== Proteins of whole testis from 18-day-old wild-type mice (1 to 277 of 7202) ==

Whole testes were taken from 18-day-old wild-type house mice and their total protein was analysed. At this age the first wave of spermatogenesis has reached meiosis, so spermatocytes are abundant and few or no elongated spermatids are yet present. These animals are the controls for a knockout of the Mir465 microRNA cluster, an X-linked gene cluster proposed as a hybrid sterility factor that interacts with Prdm9 in crosses between two mouse subspecies.

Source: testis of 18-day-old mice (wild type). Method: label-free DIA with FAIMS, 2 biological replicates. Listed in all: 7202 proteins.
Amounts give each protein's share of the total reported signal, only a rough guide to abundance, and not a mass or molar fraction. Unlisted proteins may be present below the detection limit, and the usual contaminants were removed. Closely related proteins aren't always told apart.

H4c1 (Histone H4): 5.5%
H2ac4/H2ac6/H2ac7/… (Histone H2A type 1-B): 3.1%
H2bc9/H2bc4 (Histone H2B type 1-H): 2.6%
Eef1a1 (Elongation factor 1-alpha 1): 1.7%
Tuba1b (Tubulin alpha-1B chain): 0.96%
Hsp90ab1 (Heat shock protein HSP 90-beta): 0.88%
Gstm2 (Glutathione S-transferase Mu 2): 0.81%
Tubb4b (Tubulin beta-4B chain): 0.7%
Actb (Actin, cytoplasmic 1): 0.65%
H1-3 (Histone H1.3): 0.64%
Ppia (Peptidyl-prolyl cis-trans isomerase A): 0.57%
Hspa2 (Heat shock-related 70 kDa protein 2): 0.53%
Ldhc (L-lactate dehydrogenase C chain): 0.53%
Actbl2 (Beta-actin-like protein 2): 0.49%
Hsp90b1 (Endoplasmin): 0.48%
Pkm (Pyruvate kinase PKM): 0.47%
Ywhab (14-3-3 protein beta/alpha): 0.47%
H1-1 (Histone H1.1): 0.46%
Akr1b1 (Aldo-keto reductase family 1 member B1): 0.45%
Gstm1 (Glutathione S-transferase Mu 1): 0.43%
Hmgcs2 (Hydroxymethylglutaryl-CoA synthase, mitochondrial): 0.41%
Atp5f1a (ATP synthase F(1) complex subunit alpha, mitochondrial): 0.41%
Gapdh (Glyceraldehyde-3-phosphate dehydrogenase): 0.37%
Slc25a4 (ADP/ATP translocase 1): 0.34%
Hspa5 (Endoplasmic reticulum chaperone BiP): 0.33%
Vim (Vimentin): 0.33%
Pdia3 (Protein disulfide-isomerase A3): 0.31%
Ywhae (14-3-3 protein epsilon): 0.3%
Hspe1 (10 kDa heat shock protein, mitochondrial): 0.29%
Vcp (Transitional endoplasmic reticulum ATPase): 0.27%
Prdx6 (Peroxiredoxin-6): 0.26%
Prdx1 (Peroxiredoxin-1): 0.26%
Hspa8 (Heat shock cognate 71 kDa protein): 0.26%
Mdh2 (Malate dehydrogenase, mitochondrial): 0.25%
Rps27a (Ubiquitin-ribosomal protein eS31 fusion protein): 0.25%
Nme2 (Nucleoside diphosphate kinase B): 0.25%
H3f4 (Histone H3): 0.25%
Tuba3a (Tubulin alpha-3 chain): 0.24%
Ncl (Nucleolin): 0.24%
Hnrnpa2b1 (Heterogeneous nuclear ribonucleoproteins A2/B1): 0.24%
Tubb5 (Tubulin beta-5 chain): 0.23%
Sod1 (Superoxide dismutase [Cu-Zn]): 0.23%
Eef2 (Elongation factor 2): 0.23%
Tf (Serotransferrin): 0.23%
Pebp1 (Phosphatidylethanolamine-binding protein 1): 0.23%
Atp5f1b (ATP synthase F(1) complex catalytic subunit beta, mitochondrial): 0.22%
Ldhb (L-lactate dehydrogenase B chain): 0.22%
H2ac21 (Histone H2A type 2-B): 0.2%
Hsp90aa1 (Heat shock protein HSP 90-alpha): 0.2%
Calr (Calreticulin): 0.19%
Eif4a1 (Eukaryotic initiation factor 4A-I): 0.19%
Rpl27a (Large ribosomal subunit protein uL15): 0.19%
Rpl7 (Large ribosomal subunit protein uL30): 0.19%
Slc25a5 (ADP/ATP translocase 2): 0.18%
Hnrnpa3 (Heterogeneous nuclear ribonucleoprotein A3): 0.18%
Gstm6 (Glutathione S-transferase Mu 6): 0.18%
Ywhaz (14-3-3 protein zeta/delta): 0.18%
Aldh2 (Aldehyde dehydrogenase, mitochondrial): 0.18%
Cltc (Clathrin heavy chain 1): 0.17%
Ahcy (Adenosylhomocysteinase): 0.17%
Ddx17 (Probable ATP-dependent RNA helicase DDX17): 0.17%
Ran (GTP-binding nuclear protein Ran): 0.17%
Uchl1 (Ubiquitin carboxyl-terminal hydrolase isozyme L1): 0.17%
Aldh1a1 (Aldehyde dehydrogenase 1A1): 0.17%
Rps16 (Small ribosomal subunit protein uS9): 0.17%
Hadhb (Trifunctional enzyme subunit beta, mitochondrial): 0.17%
H2bc1 (Histone H2B type 1-A): 0.16%
Ywhaq (14-3-3 protein theta): 0.16%
H1-5 (Histone H1.5): 0.16%
Prdx2 (Peroxiredoxin-2): 0.16%
Ube2n (Ubiquitin-conjugating enzyme E2 N): 0.16%
Rpl4 (Large ribosomal subunit protein uL4): 0.16%
Tubb3 (Tubulin beta-3 chain): 0.16%
Akr1b8 (Aldose reductase-related protein 2): 0.15%
Rps25 (Small ribosomal subunit protein eS25): 0.15%
Hnrnpu (Heterogeneous nuclear ribonucleoprotein U): 0.15%
Rpl6 (Large ribosomal subunit protein eL6): 0.15%
Hbb-bs (Beta-globin): 0.15%
Anxa5 (Annexin A5): 0.15%
Gsta4 (Glutathione S-transferase A4): 0.15%
Hbb-b2 (Hemoglobin subunit beta-2): 0.15%
Apoa1 (Apolipoprotein A-I): 0.15%
Rps9 (Small ribosomal subunit protein uS4): 0.15%
Anxa2 (Annexin A2): 0.15%
Cct8 (T-complex protein 1 subunit theta): 0.14%
Hadh (Hydroxyacyl-coenzyme A dehydrogenase, mitochondrial): 0.14%
Vdac3 (Non-selective voltage-gated ion channel VDAC3): 0.14%
Rps3 (Small ribosomal subunit protein uS3): 0.14%
Hspa1b (Heat shock 70 kDa protein 1B): 0.14%
Rps10 (Small ribosomal subunit protein eS10): 0.13%
Rps13 (Small ribosomal subunit protein uS15): 0.13%
Txn (Thioredoxin): 0.13%
Cfl1 (Cofilin-1): 0.13%
Pcbp2 (Poly(rC)-binding protein 2): 0.13%
Mdh1 (Malate dehydrogenase, cytoplasmic): 0.13%
Sfpq (Splicing factor, proline- and glutamine-rich): 0.13%
Ddx39b (Spliceosome RNA helicase Ddx39b): 0.13%
Slc25a3 (Solute carrier family 25 member 3): 0.13%
Cct3 (T-complex protein 1 subunit gamma): 0.13%
Vdac2 (Non-selective voltage-gated ion channel VDAC2): 0.12%
Phb2 (Prohibitin-2): 0.12%
Srsf1 (Serine/arginine-rich splicing factor 1): 0.12%
Cct2 (T-complex protein 1 subunit beta): 0.12%
Rab11b (Ras-related protein Rab-11B): 0.12%
Hnrnpk (Heterogeneous nuclear ribonucleoprotein K): 0.12%
Erp29 (Endoplasmic reticulum resident protein 29): 0.12%
Psat1 (Phosphoserine aminotransferase): 0.12%
Phgdh (D-3-phosphoglycerate dehydrogenase): 0.12%
Rps4x (Small ribosomal subunit protein eS4): 0.11%
Tcp1 (T-complex protein 1 subunit alpha): 0.11%
Tst (Thiosulfate sulfurtransferase): 0.11%
Oat (Ornithine aminotransferase, mitochondrial): 0.11%
Serpina1a (Alpha-1-antitrypsin 1-1): 0.11%
Aldoa (Fructose-bisphosphate aldolase A): 0.11%
Rps18 (Small ribosomal subunit protein uS13): 0.11%
Rpl13 (Large ribosomal subunit protein eL13): 0.11%
Dld (Dihydrolipoyl dehydrogenase, mitochondrial): 0.11%
Lgals1 (Galectin-1): 0.11%
Ube2v2 (Ubiquitin-conjugating enzyme E2 variant 2): 0.11%
Hspd1 (60 kDa heat shock protein, mitochondrial): 0.11%
Rack1 (Small ribosomal subunit protein RACK1): 0.11%
Scml2 (Scm polycomb group protein like 2): 0.11%
Pabpc1 (Polyadenylate-binding protein 1): 0.1%
Vdac1 (Non-selective voltage-gated ion channel VDAC1): 0.1%
Eif5a2 (Eukaryotic translation initiation factor 5A-2): 0.1%
Rpl27 (Large ribosomal subunit protein eL27): 0.1%
Eef1d (Elongation factor 1-delta): 0.1%
Acsbg1 (Long-chain-fatty-acid--CoA ligase ACSBG1): 0.1%
Hnrnpc (Heterogeneous nuclear ribonucleoproteins C1/C2): 0.1%
Mif (Macrophage migration inhibitory factor): 0.1%
Ctsd (Cathepsin D): 0.099%
P4hb (Protein disulfide-isomerase): 0.099%
Fasn (Fatty acid synthase): 0.098%
Tpm3 (Tropomyosin alpha-3 chain): 0.098%
Ptges3 (Prostaglandin E synthase 3): 0.097%
Eftud2 (116 kDa U5 small nuclear ribonucleoprotein component): 0.096%
Prxl2a (Peroxiredoxin-like 2A): 0.096%
Rps19 (Small ribosomal subunit protein eS19): 0.096%
Arf1 (ADP-ribosylation factor 1): 0.095%
Pgam1 (Phosphoglycerate mutase 1): 0.095%
Hnrnpa1 (Heterogeneous nuclear ribonucleoprotein A1): 0.095%
Fus (RNA-binding protein FUS): 0.094%
Prdx5 (Peroxiredoxin-5, mitochondrial): 0.093%
Vcl (Vinculin): 0.091%
Rps3a (Small ribosomal subunit protein eS1): 0.09%
Gsta3 (Glutathione S-transferase A3): 0.09%
Tkt (Transketolase): 0.089%
Gamt (Guanidinoacetate N-methyltransferase): 0.089%
Gsta2 (Glutathione S-transferase A2): 0.089%
Me1 (NADP-dependent malic enzyme): 0.088%
Fbl (rRNA 2'-O-methyltransferase fibrillarin): 0.088%
Sfxn3 (Sideroflexin-3): 0.088%
Rps8 (Small ribosomal subunit protein eS8): 0.087%
Set (Protein SET): 0.087%
Abracl (Costars family protein ABRACL): 0.087%
Snrpd3 (Small nuclear ribonucleoprotein Sm D3): 0.087%
H2az1/H2az2 (Histone H2A.Z): 0.086%
Srsf4 (Serine/arginine-rich splicing factor 4): 0.085%
Ppa1 (Inorganic pyrophosphatase): 0.084%
Rpl18 (Large ribosomal subunit protein eL18): 0.084%
Slc25a31 (ADP/ATP translocase 4): 0.084%
Ddost (Dolichyl-diphosphooligosaccharide--protein glycosyltransferase 48 kDa subunit): 0.084%
Ptbp1 (Polypyrimidine tract-binding protein 1): 0.084%
Hspa4 (Heat shock 70 kDa protein 4): 0.083%
Stip1 (Stress-induced-phosphoprotein 1): 0.083%
Isyna1 (Inositol-3-phosphate synthase 1): 0.083%
Idh1 (Isocitrate dehydrogenase [NADP] cytoplasmic): 0.083%
Pgd (6-phosphogluconate dehydrogenase, decarboxylating): 0.083%
Rpl22 (Large ribosomal subunit protein eL22): 0.082%
Cand1 (Cullin-associated NEDD8-dissociated protein 1): 0.082%
Hdac6 (Protein deacetylase HDAC6): 0.082%
Bcat2 (Branched-chain-amino-acid aminotransferase, mitochondrial): 0.082%
D1Pas1 (Putative ATP-dependent RNA helicase Pl10): 0.082%
Got2 (Aspartate aminotransferase, mitochondrial): 0.081%
Srsf3 (Serine/arginine-rich splicing factor 3): 0.081%
Phb1 (Prohibitin 1): 0.081%
Impa1 (Inositol monophosphatase 1): 0.081%
Atic (Bifunctional purine biosynthesis protein ATIC): 0.081%
Sucla2 (Succinate--CoA ligase [ADP-forming] subunit beta, mitochondrial): 0.081%
Pfn1 (Profilin-1): 0.08%
H1-4 (Histone H1.4): 0.08%
Asap2 (Arf-GAP with SH3 domain, ANK repeat and PH domain-containing protein 2): 0.079%
Eno1 (Alpha-enolase): 0.079%
Ppib (Peptidyl-prolyl cis-trans isomerase B): 0.079%
Rpl10a (Large ribosomal subunit protein uL1): 0.078%
Psma7 (Proteasome subunit alpha type-7): 0.078%
Acaa2 (3-ketoacyl-CoA thiolase, mitochondrial): 0.078%
Rpl8 (Large ribosomal subunit protein uL2): 0.077%
Cct4 (T-complex protein 1 subunit delta): 0.077%
Rab10 (Ras-related protein Rab-10): 0.077%
Rplp0 (Large ribosomal subunit protein uL10): 0.076%
Prdx3 (Thioredoxin-dependent peroxide reductase, mitochondrial): 0.076%
Clic1 (Chloride intracellular channel protein 1): 0.076%
Srsf7 (Serine/arginine-rich splicing factor 7): 0.076%
Snrpb/Snrpn (Small nuclear ribonucleoprotein-associated protein B): 0.075%
Rap1b (Ras-related protein Rap-1b): 0.075%
Tex101 (Testis-expressed protein 101): 0.074%
Ddx5 (Probable ATP-dependent RNA helicase DDX5): 0.074%
Slc3a2 (Amino acid transporter heavy chain SLC3A2): 0.073%
Rps12 (Small ribosomal subunit protein eS12): 0.073%
Ndufa4 (Cytochrome c oxidase subunit NDUFA4): 0.073%
Rab5a (Ras-related protein Rab-5A): 0.073%
Rps15a (Small ribosomal subunit protein uS8): 0.073%
Nasp (Nuclear autoantigenic sperm protein): 0.073%
Srsf2 (Serine/arginine-rich splicing factor 2): 0.073%
Zbed5 (Coiled-coil-helix-coiled-coil-helix domain containing 2-like): 0.071%
Aldh6a1 (Methylmalonate-semialdehyde/malonate-semialdehyde dehydrogenase [acylating], mitochondrial): 0.071%
Myl6 (Myosin light polypeptide 6): 0.071%
Rpl24 (Large ribosomal subunit protein eL24): 0.071%
Psmb2 (Proteasome subunit beta type-2): 0.071%
Lsg1 (Large subunit GTPase 1 homolog): 0.07%
Hsd17b4 (Peroxisomal multifunctional enzyme type 2): 0.07%
Hspa9 (Stress-70 protein, mitochondrial): 0.07%
Dstn (Destrin): 0.069%
Dpep3 (Dipeptidase 3): 0.069%
Col1a1 (Collagen alpha-1(I) chain): 0.069%
Rps2 (Small ribosomal subunit protein uS5): 0.069%
Atp5mf (ATP synthase F(0) complex subunit f, mitochondrial): 0.068%
Pdia4 (Protein disulfide-isomerase A4): 0.068%
Hyou1 (Hypoxia up-regulated protein 1): 0.068%
Col6a3 (Collagen, type VI, alpha 3): 0.068%
Uggt2 (UDP-glucose glycoprotein glucosyltransferase 2): 0.068%
Sub1 (Activated RNA polymerase II transcriptional coactivator p15): 0.068%
Rpl7a (Large ribosomal subunit protein eL8): 0.067%
Eef1g (Elongation factor 1-gamma): 0.067%
Cyb5r3 (NADH-cytochrome b5 reductase 3): 0.067%
Ass1 (Argininosuccinate synthase): 0.067%
Rps20 (Small ribosomal subunit protein uS10): 0.066%
Aco2 (Aconitate hydratase, mitochondrial): 0.066%
Eif4a3 (Eukaryotic initiation factor 4A-III): 0.066%
Kiaa1210 (Acrosomal protein KIAA1210): 0.066%
Rpl31 (Large ribosomal subunit protein eL31): 0.066%
Ppp2r1a (Serine/threonine-protein phosphatase 2A 65 kDa regulatory subunit A alpha isoform): 0.066%
Gsr (Glutathione reductase, mitochondrial): 0.065%
Hadha (Trifunctional enzyme subunit alpha, mitochondrial): 0.065%
Stmn1 (Stathmin): 0.065%
Rpl10 (Large ribosomal subunit protein uL16): 0.064%
Snrpd2 (Small nuclear ribonucleoprotein Sm D2): 0.064%
Acat1 (Acetyl-CoA acetyltransferase, mitochondrial): 0.064%
Rpsa (Small ribosomal subunit protein uS2): 0.064%
Rpl11 (Large ribosomal subunit protein uL5): 0.064%
Rpl36 (Large ribosomal subunit protein eL36): 0.063%
Pafah1b2 (Platelet-activating factor acetylhydrolase IB subunit alpha2): 0.063%
Rbbp7 (Histone-binding protein RBBP7): 0.063%
Atp5me (ATP synthase F(0) complex subunit e, mitochondrial): 0.063%
Cct6a (T-complex protein 1 subunit zeta): 0.062%
Arpc4 (Actin-related protein 2/3 complex subunit 4): 0.062%
Uqcrc1 (Cytochrome b-c1 complex subunit 1, mitochondrial): 0.062%
Ywhag (14-3-3 protein gamma): 0.062%
Rpn1 (Dolichyl-diphosphooligosaccharide--protein glycosyltransferase subunit 1): 0.062%
Prkcsh (Glucosidase 2 subunit beta): 0.061%
Pcna (Proliferating cell nuclear antigen): 0.061%
Rps21 (Small ribosomal subunit protein eS21): 0.061%
Dpysl2 (Dihydropyrimidinase-related protein 2): 0.061%
Hnrnpr (Heterogeneous nuclear ribonucleoprotein R): 0.061%
Lman2 (Vesicular integral-membrane protein VIP36): 0.061%
Alad (Delta-aminolevulinic acid dehydratase): 0.061%
Atp5po (ATP synthase peripheral stalk subunit OSCP, mitochondrial): 0.06%
Hnrnph1 (Heterogeneous nuclear ribonucleoprotein H): 0.06%
Slc25a1 (Tricarboxylate transport protein, mitochondrial): 0.059%
Macroh2a1 (Core histone macro-H2A.1): 0.059%
Rplp2 (Large ribosomal subunit protein P2): 0.059%
Tufm (Elongation factor Tu, mitochondrial): 0.059%
Pdia6 (Protein disulfide-isomerase A6): 0.059%
Rpl12 (Large ribosomal subunit protein uL11): 0.059%
Gnb2 (Guanine nucleotide-binding protein G(I)/G(S)/G(T) subunit beta-2): 0.059%
Psmc3 (26S proteasome regulatory subunit 6A): 0.059%
Pgk1 (Phosphoglycerate kinase 1): 0.058%
Capza2 (F-actin-capping protein subunit alpha-2): 0.058%
Rhox8 (Reproductive homeobox 8): 0.058%
Suclg1 (Succinate--CoA ligase [ADP/GDP-forming] subunit alpha, mitochondrial): 0.058%
Etfb (Electron transfer flavoprotein subunit beta): 0.058%
Trim28 (Transcription intermediary factor 1-beta): 0.058%
Etfa (Electron transfer flavoprotein subunit alpha, mitochondrial): 0.057%
Cct7 (T-complex protein 1 subunit eta): 0.057%
Gpd1 (Glycerol-3-phosphate dehydrogenase [NAD(+)], cytoplasmic): 0.057%
Farsb (Phenylalanine--tRNA ligase beta subunit): 0.056%

Values are each protein's share of total measured intensity, not absolute amounts. Core and linker histones lead the list, consistent with chromatin-rich germ cells. Testis-specific proteins such as the lactate dehydrogenase C chain (Ldhc) and the spermatocyte chaperone Hspa2 rank among the most abundant. Serotransferrin may come from blood held in the tissue or from Sertoli cells, which secrete it.